**PAPLN – Uncharacterized protein in Bos taurus**

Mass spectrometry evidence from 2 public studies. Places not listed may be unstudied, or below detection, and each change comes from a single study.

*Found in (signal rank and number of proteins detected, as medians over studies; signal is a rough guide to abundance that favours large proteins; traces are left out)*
- anterior pituitary [no. 1900 of 3800 (1 study)]

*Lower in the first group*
- high plane of nutrition vs moderate plane of nutrition — anterior pituitary gland of 21-week-old Angus heifer calves — 1.8-fold (n=12)

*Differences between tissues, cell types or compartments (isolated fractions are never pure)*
- ovarian cortex vs ovarian medulla — Bos taurus decellularized extracellular matrix — 3-fold lower (n=10)